**Sodium/potassium-transporting ATPase subunit beta (ATP1B1) in Macaca mulatta**

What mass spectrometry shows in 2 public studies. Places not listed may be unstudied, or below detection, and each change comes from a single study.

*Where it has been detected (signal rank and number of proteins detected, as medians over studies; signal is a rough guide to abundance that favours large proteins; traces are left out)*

• supramarginal gyrus | rank 14 of 6200 (1 study)
• hippocampus | rank 20 of 5800 (1 study)
• superior temporal gyrus | rank 23 of 6000 (1 study)
• kidney | rank 23 of 5900 (1 study)
• frontal pole | rank 24 of 6000 (1 study)
• hypothalamus | rank 29 of 6100 (1 study)
• entorhinal cortex | rank 28 of 1300 (1 study)
• primary visual cortex | rank 30 of 1200 (1 study)
• dorsolateral prefrontal cortex | rank 38 of 1100 (1 study)
• duodenum | rank 140 of 5900 (1 study)
• thyroid gland | rank 150 of 5000 (1 study)
• pituitary gland | rank 230 of 7200 (1 study)
• ileocecum | rank 200 of 5300 (1 study)
• stomach | rank 260 of 6600 (1 study)
• cecum | rank 270 of 6500 (1 study)
• pancreas | rank 260 of 5300 (1 study)
• heart | rank 230 of 3300 (1 study)
• adrenal gland | rank 430 of 7100 (1 study)
• lung | rank 400 of 6200 (1 study)
• carotid artery | rank 400 of 4500 (1 study)
• liver | rank 490 of 4900 (1 study)
• aortic arch | rank 500 of 4800 (1 study)
• fallopian tube | rank 610 of 6400 (1 study)
• skeletal muscle | rank 380 of 2000 (1 study)
• thymus | rank 750 of 6800 (1 study)
• skin of back | rank 680 of 5300 (1 study)
• ovary | rank 630 of 4400 (1 study)
• uterus | rank 990 of 4800 (1 study)
• facial skin | rank 1100 of 3400 (1 study)
• femoral vein | rank 1600 of 3300 (1 study)
• spleen | rank 3300 of 6400 (1 study)